## NME4 Nucleoside diphosphate kinase in Equus caballus [F7E122]

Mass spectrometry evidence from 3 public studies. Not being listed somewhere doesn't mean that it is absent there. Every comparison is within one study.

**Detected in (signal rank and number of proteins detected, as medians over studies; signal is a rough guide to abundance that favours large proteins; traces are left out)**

• left ventricle [#220 of 2700 (1 study)]
• right atrium [#330 of 3000 (1 study)]
• left atrium [#990 of 2800 (2 studies, 320 to 1700)]
• superficial digital flexor tendon [#1700 of 4600 (1 study)]
• common digital extensor tendon [#1600 of 3800 (1 study)]
• deep digital flexor tendon [#1900 of 3900 (1 study)]